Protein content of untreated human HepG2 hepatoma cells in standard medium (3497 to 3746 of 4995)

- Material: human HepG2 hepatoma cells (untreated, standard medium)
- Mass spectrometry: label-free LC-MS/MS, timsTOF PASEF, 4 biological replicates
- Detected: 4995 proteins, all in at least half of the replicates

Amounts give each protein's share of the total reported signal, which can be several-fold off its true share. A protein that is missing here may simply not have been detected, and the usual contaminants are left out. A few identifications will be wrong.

symbol,accession,name,amount (ppm)
WDR74,Q6RFH5,WD repeat-containing protein 74,22
RB1,P06400,Retinoblastoma-associated protein,22
NFXL1,Q6ZNB6,NF-X1-type zinc finger protein NFXL1,22
COMMD2,Q86X83,COMM domain-containing protein 2,22
ATG7,O95352,Ubiquitin-like modifier-activating enzyme ATG7,22
MRPS12,O15235,Small ribosomal subunit protein uS12m,22
GTF3C4,Q9UKN8,General transcription factor 3C polypeptide 4,22
TEX264,Q9Y6I9,Testis-expressed protein 264,22
YY1,P25490,Transcriptional repressor protein YY1,22
XPA,P23025,DNA repair protein complementing XP-A cells,22
GPX4,P36969,Phospholipid hydroperoxide glutathione peroxidase GPX4,22
FOXK1,P85037,Forkhead box protein K1,22
PAXBP1,Q9Y5B6,PAX3- and PAX7-binding protein 1,22
EMC4,Q5J8M3,ER membrane protein complex subunit 4,22
PCBP4,P57723,Poly(rC)-binding protein 4,22
ECSIT,Q9BQ95,"Evolutionarily conserved signaling intermediate in Toll pathway, mitochondrial",22
GGA1,Q9UJY5,ADP-ribosylation factor-binding protein GGA1,22
NDUFB7,P17568,NADH dehydrogenase [ubiquinone] 1 beta subcomplex subunit 7,22
SKIC2,Q15477,Superkiller complex protein 2,21
WDR89,Q96FK6,WD repeat-containing protein 89,21
MRPL18,Q9H0U6,Large ribosomal subunit protein uL18m,21
EPB41L5,Q9HCM4,Band 4.1-like protein 5,21
XIRP2,A4UGR9,Xin actin-binding repeat-containing protein 2,21
SMARCA5,O60264,SWI/SNF-related matrix-associated actin-dependent regulator of chromatin subfamily A member 5,21
CDC42EP1,Q00587,Cdc42 effector protein 1,21
RIOX1,Q9H6W3,Ribosomal oxygenase 1,21
SEC23B,Q15437,Protein transport protein Sec23B,21
METTL16,Q86W50,RNA N(6)-adenosine-methyltransferase METTL16,21
ANKMY2,Q8IV38,Ankyrin repeat and MYND domain-containing protein 2,21
C19orf47,Q8N9M1,Uncharacterized protein C19orf47,21
RPAP1,Q9BWH6,RNA polymerase II-associated protein 1,21
IPO11,Q9UI26,Importin-11,21
FECH,P22830,"Ferrochelatase, mitochondrial",21
SKIC3,Q6PGP7,Superkiller complex protein 3,21
ABCB10,Q9NRK6,"ATP-binding cassette sub-family B member 10, mitochondrial",21
RPP40,O75818,Ribonuclease P protein subunit p40,21
PKN1,Q16512,Serine/threonine-protein kinase N1,21
MYO18B,Q8IUG5,Unconventional myosin-XVIIIb,21
TRMT5,Q32P41,tRNA (guanine(37)-N(1))-methyltransferase,21
WDR36,Q8NI36,WD repeat-containing protein 36,21
ACSF3,Q4G176,"Malonate--CoA ligase ACSF3, mitochondrial",21
MRPS15,P82914,Small ribosomal subunit protein uS15m,21
LANCL2,Q9NS86,LanC-like protein 2,21
KRR1,Q13601,KRR1 small subunit processome component homolog,21
CAMK2B,Q13554,Calcium/calmodulin-dependent protein kinase type II subunit beta,21
INTS14,Q96SY0,Integrator complex subunit 14,21
BUD23,O43709,18S rRNA (guanine-N(7))-methyltransferase,21
DHRS7B,Q6IAN0,Dehydrogenase/reductase SDR family member 7B,21
H6PD,O95479,GDH/6PGL endoplasmic bifunctional protein,21
CYP2W1,Q8TAV3,Cytochrome P450 2W1,21
ST6GALNAC1,Q9NSC7,"Alpha-N-acetylgalactosaminide alpha-2,6-sialyltransferase 1",21
RNASEH2B,Q5TBB1,Ribonuclease H2 subunit B,21
HAX1,O00165,HCLS1-associated protein X-1,21
SLC25A31,Q9H0C2,ADP/ATP translocase 4,21
DDX41,Q9UJV9,Probable ATP-dependent RNA helicase DDX41,21
CALCOCO2,Q13137,Calcium-binding and coiled-coil domain-containing protein 2,21
CNOT2,Q9NZN8,CCR4-NOT transcription complex subunit 2,21
SESTD1,Q86VW0,SEC14 domain and spectrin repeat-containing protein 1,21
DPP9,Q86TI2,Dipeptidyl peptidase 9,21
CDC40,O60508,Pre-mRNA-processing factor 17,21
TLE1,Q04724,Transducin-like enhancer protein 1,21
CCNA2,P20248,Cyclin-A2,21
SULT1A2,P50226,Sulfotransferase 1A2,21
USP47,Q96K76,Ubiquitin carboxyl-terminal hydrolase 47,21
OSGEP,Q9NPF4,tRNA N6-adenosine threonylcarbamoyltransferase,21
CDC26,Q8NHZ8,Anaphase-promoting complex subunit CDC26,21
RBM33,Q96EV2,RNA-binding protein 33,21
PPHLN1,Q8NEY8,Periphilin-1,21
SIN3A,Q96ST3,Paired amphipathic helix protein Sin3a,21
PPP1R21,Q6ZMI0,Protein phosphatase 1 regulatory subunit 21,21
PRPF38B,Q5VTL8,Pre-mRNA-splicing factor 38B,21
THOC7,Q6I9Y2,THO complex subunit 7,21
PSEN1,P49768,Presenilin-1,21
MORF4L2,Q15014,Mortality factor 4-like protein 2,21
FXR2,P51116,RNA-binding protein FXR2,21
TNFAIP8,O95379,Tumor necrosis factor alpha-induced protein 8,21
CST3,P01034,Cystatin-C,21
CLP1,Q92989,Polyribonucleotide 5'-hydroxyl-kinase Clp1,21
CDC42EP4,Q9H3Q1,Cdc42 effector protein 4,21
MAP1S,Q66K74,Microtubule-associated protein 1S,21
MICU1,Q9BPX6,"Calcium uptake protein 1, mitochondrial",21
CYP20A1,Q6UW02,Cytochrome P450 20A1,21
ADGRG6,Q86SQ4,Adhesion G-protein coupled receptor G6,20
SNX27,Q96L92,Sorting nexin-27,20
STXBP4,Q6ZWJ1,Syntaxin-binding protein 4,20
TMED8,Q6PL24,Protein TMED8,20
NOL4L,Q96MY1,Nucleolar protein 4-like,20
UBE3A,Q05086,Ubiquitin-protein ligase E3A,20
PPP1R10,Q96QC0,Serine/threonine-protein phosphatase 1 regulatory subunit 10,20
STEAP3,Q658P3,Metalloreductase STEAP3,20
FUCA2,Q9BTY2,Plasma alpha-L-fucosidase,20
ESRP2,Q9H6T0,Epithelial splicing regulatory protein 2,20
POLR1B,Q9H9Y6,DNA-directed RNA polymerase I subunit RPA2,20
RPP38,P78345,Ribonuclease P protein subunit p38,20
FMNL2,Q96PY5,Formin-like protein 2,20
DCUN1D5,Q9BTE7,DCN1-like protein 5,20
GNAI1,P63096,Guanine nucleotide-binding protein G(i) subunit alpha-1,20
ANAPC2,Q9UJX6,Anaphase-promoting complex subunit 2,20
RPS19BP1,Q86WX3,Active regulator of SIRT1,20
PEX13,Q92968,Peroxisomal membrane protein PEX13,20
HDAC6,Q9UBN7,Protein deacetylase HDAC6,20
TRABD,Q9H4I3,TraB domain-containing protein,20
CTNNAL1,Q9UBT7,Alpha-catulin,20
NLE1,Q9NVX2,Notchless protein homolog 1,20
EMC8,O43402,ER membrane protein complex subunit 8,20
RUSF1,Q96GQ5,RUS family member 1,20
CSNK1D,P48730,Casein kinase I isoform delta,20
CADM4,Q8NFZ8,Cell adhesion molecule 4,20
PI4K2B,Q8TCG2,Phosphatidylinositol 4-kinase type 2-beta,20
RNF2,Q99496,E3 ubiquitin-protein ligase RING2,20
NEMF,O60524,Ribosome quality control complex subunit NEMF,20
TSEN34,Q9BSV6,tRNA-splicing endonuclease subunit Sen34,20
STRBP,Q96SI9,Spermatid perinuclear RNA-binding protein,20
CCNK,O75909,Cyclin-K,20
SGTB,Q96EQ0,Small glutamine-rich tetratricopeptide repeat-containing protein beta,20
UBAP1,Q9NZ09,Ubiquitin-associated protein 1,20
MED20,Q9H944,Mediator of RNA polymerase II transcription subunit 20,20
NDUFA11,Q86Y39,NADH dehydrogenase [ubiquinone] 1 alpha subcomplex subunit 11,20
GFPT2,O94808,Glutamine--fructose-6-phosphate aminotransferase [isomerizing] 2,20
PDZK1,Q5T2W1,Na(+)/H(+) exchange regulatory cofactor NHE-RF3,20
HTT,P42858,Huntingtin,20
IREB2,P48200,Iron-responsive element-binding protein 2,20
NCKIPSD,Q9NZQ3,NCK-interacting protein with SH3 domain,20
PTPRF,P10586,Receptor-type tyrosine-protein phosphatase F,20
RSL24D1,Q9UHA3,Probable ribosome biogenesis protein RLP24,20
WARS2,Q9UGM6,"Tryptophan--tRNA ligase, mitochondrial",20
IFNGR1,P15260,Interferon gamma receptor 1,20
WDR59,Q6PJI9,GATOR2 complex protein WDR59,20
IL16,Q14005,Pro-interleukin-16,20
PDSS2,Q86YH6,All trans-polyprenyl-diphosphate synthase PDSS2,20
RIOX2,Q8IUF8,Ribosomal oxygenase 2,20
OGA,O60502,Protein O-GlcNAcase,20
TBC1D24,Q9ULP9,TBC1 domain family member 24,20
RTN3,O95197,Reticulon-3,20
LONP2,Q86WA8,"Lon protease homolog 2, peroxisomal",20
CROT,Q9UKG9,Peroxisomal carnitine O-octanoyltransferase,20
ATP13A1,Q9HD20,Endoplasmic reticulum transmembrane helix translocase,20
VPS51,Q9UID3,Vacuolar protein sorting-associated protein 51 homolog,20
FNDC3A,Q9Y2H6,Fibronectin type-III domain-containing protein 3A,20
PGAM5,Q96HS1,"Serine/threonine-protein phosphatase PGAM5, mitochondrial",19
PAK1IP1,Q9NWT1,p21-activated protein kinase-interacting protein 1,19
NME2P1,O60361,Putative nucleoside diphosphate kinase,19
UBE2R2,Q712K3,Ubiquitin-conjugating enzyme E2 R2,19
CCNH,P51946,Cyclin-H,19
SMARCE1,Q969G3,SWI/SNF-related matrix-associated actin-dependent regulator of chromatin subfamily E member 1,19
XIAP,P98170,E3 ubiquitin-protein ligase XIAP,19
SMAP1,Q8IYB5,Stromal membrane-associated protein 1,19
HSP90B2P,Q58FF3,Putative endoplasmin-like protein,19
KIF1B,O60333,Kinesin-like protein KIF1B,19
METTL2A,Q96IZ6,tRNA N(3)-cytidine methyltransferase METTL2A,19
PAIP2,Q9BPZ3,Polyadenylate-binding protein-interacting protein 2,19
B4GALT1,P15291,"Beta-1,4-galactosyltransferase 1",19
VRK1,Q99986,Serine/threonine-protein kinase VRK1,19
TOE1,Q96GM8,Target of EGR1 protein 1,19
GGT7,Q9UJ14,Glutathione hydrolase 7,19
AGK,Q53H12,"Acylglycerol kinase, mitochondrial",19
SVIL,O95425,Supervillin,19
CASP10,Q92851,Caspase-10,19
PDZD11,Q5EBL8,PDZ domain-containing protein 11,19
RIOK1,Q9BRS2,Serine/threonine-protein kinase RIO1,19
GABPA,Q06546,GA-binding protein alpha chain,19
RPRD2,Q5VT52,Regulation of nuclear pre-mRNA domain-containing protein 2,19
DDC,P20711,Aromatic-L-amino-acid decarboxylase,19
FKBP15,Q5T1M5,FK506-binding protein 15,19
RBM5,P52756,RNA-binding protein 5,19
C8orf33,Q9H7E9,UPF0488 protein C8orf33,19
UGGT2,Q9NYU1,UDP-glucose:glycoprotein glucosyltransferase 2,19
SSNA1,O43805,Microtubule nucleation factor SSNA1,19
EIF1AD,Q8N9N8,Probable RNA-binding protein EIF1AD,19
ENO3,P13929,Beta-enolase,19
DICER1,Q9UPY3,Endoribonuclease Dicer,19
MFN1,Q8IWA4,Mitofusin-1,19
DCAF8,Q5TAQ9,DDB1- and CUL4-associated factor 8,19
TMED3,Q9Y3Q3,Transmembrane emp24 domain-containing protein 3,19
SGSH,P51688,N-sulphoglucosamine sulphohydrolase,19
RABGGTB,P53611,Geranylgeranyl transferase type-2 subunit beta,19
HSP90AB3P,Q58FF7,Putative heat shock protein HSP 90-beta-3,19
PTGR3,Q8N4Q0,Prostaglandin reductase 3,19
ABITRAM,Q9NX38,Protein Abitram,19
PLA2G15,Q8NCC3,Lysosomal phospholipase A and acyltransferase,19
SMAP2,Q8WU79,Stromal membrane-associated protein 2,19
MTM1,Q13496,Myotubularin,19
RCC1,P18754,Regulator of chromosome condensation,19
CBR4,Q8N4T8,3-oxoacyl-[acyl-carrier-protein] reductase,19
CSNK1A1L,Q8N752,Casein kinase I isoform alpha-like,19
MRM3,Q9HC36,"rRNA methyltransferase 3, mitochondrial",19
MED11,Q9P086,Mediator of RNA polymerase II transcription subunit 11,19
SEC11A,P67812,Signal peptidase complex catalytic subunit SEC11A,19
ERCC3,P19447,General transcription and DNA repair factor IIH helicase/translocase subunit XPB,19
PALS2,Q9NZW5,Protein PALS2,19
DHX29,Q7Z478,ATP-dependent RNA helicase DHX29,19
NFAT5,O94916,Nuclear factor of activated T-cells 5,19
TRUB2,O95900,"Pseudouridylate synthase TRUB2, mitochondrial",19
PWP2,Q15269,Periodic tryptophan protein 2 homolog,19
ANAPC7,Q9UJX3,Anaphase-promoting complex subunit 7,19
ZNF346,Q9UL40,Zinc finger protein 346,19
SPAG5,Q96R06,Sperm-associated antigen 5,19
COMMD5,Q9GZQ3,COMM domain-containing protein 5,19
SH3KBP1,Q96B97,SH3 domain-containing kinase-binding protein 1,19
RNF214,Q8ND24,RING finger protein 214,19
LLGL1,Q15334,Lethal(2) giant larvae protein homolog 1,19
CASP6,P55212,Caspase-6,19
PPFIA1,Q13136,Liprin-alpha-1,19
TYMP,P19971,Thymidine phosphorylase,19
DENND10,Q8TCE6,DENN domain-containing protein 10,19
RPTOR,Q8N122,Regulatory-associated protein of mTOR,19
PRKAA2,P54646,5'-AMP-activated protein kinase catalytic subunit alpha-2,18
UBE2H,P62256,Ubiquitin-conjugating enzyme E2 H,18
UTP6,Q9NYH9,U3 small nucleolar RNA-associated protein 6 homolog,18
RP2,O75695,Protein XRP2,18
POLB,P06746,DNA polymerase beta,18
SAMM50,Q9Y512,Sorting and assembly machinery component 50 homolog,18
NUDT16,Q96DE0,U8 snoRNA-decapping enzyme,18
NADSYN1,Q6IA69,Glutamine-dependent NAD(+) synthetase,18
BRD2,P25440,Bromodomain-containing protein 2,18
OCLN,Q16625,Occludin,18
EXOC7,Q9UPT5,Exocyst complex component 7,18
DHX8,Q14562,ATP-dependent RNA helicase DHX8,18
SDHAF3,Q9NRP4,"Succinate dehydrogenase assembly factor 3, mitochondrial",18
PLEKHA7,Q6IQ23,Pleckstrin homology domain-containing family A member 7,18
FNBP4,Q8N3X1,Formin-binding protein 4,18
TAB1,Q15750,TGF-beta-activated kinase 1 and MAP3K7-binding protein 1,18
NR2C2AP,Q86WQ0,Nuclear receptor 2C2-associated protein,18
KIF13B,Q9NQT8,Kinesin-like protein KIF13B,18
COX11,Q9Y6N1,"Cytochrome c oxidase assembly protein COX11, mitochondrial",18
SMG1,Q96Q15,Serine/threonine-protein kinase SMG1,18
ASF1B,Q9NVP2,Histone chaperone ASF1B,18
C1GALT1,Q9NS00,Glycoprotein-N-acetylgalactosamine 3-beta-galactosyltransferase 1,18
SP1,P08047,Transcription factor Sp1,18
CD109,Q6YHK3,CD109 antigen,18
ATRX,P46100,Transcriptional regulator ATRX,18
GOLM2,Q6P4E1,Protein GOLM2,18
RNASEH1,O60930,Ribonuclease H1,18
EFHD2,Q96C19,EF-hand domain-containing protein D2,18
PRKCI,P41743,Protein kinase C iota type,18
POLA2,Q14181,DNA polymerase alpha subunit B,18
SELENOF,O60613,Selenoprotein F,18
ADO,Q96SZ5,2-aminoethanethiol dioxygenase,18
DCAF1,Q9Y4B6,DDB1- and CUL4-associated factor 1,18
TTYH3,Q9C0H2,Protein tweety homolog 3,18
ZNF366,Q8N895,Zinc finger protein 366,18
LAGE3,Q14657,EKC/KEOPS complex subunit LAGE3,18
MPP7,Q5T2T1,MAGUK p55 subfamily member 7,18
RIPOR1,Q6ZS17,Rho family-interacting cell polarization regulator 1,18
TUSC2,O75896,Tumor suppressor candidate 2,18
BNIP1,Q12981,Vesicle transport protein SEC20,18
FIBP,O43427,Acidic fibroblast growth factor intracellular-binding protein,18
SPECC1L,Q69YQ0,Cytospin-A,18
ZFYVE16,Q7Z3T8,Zinc finger FYVE domain-containing protein 16,18
RBM6,P78332,RNA-binding protein 6,18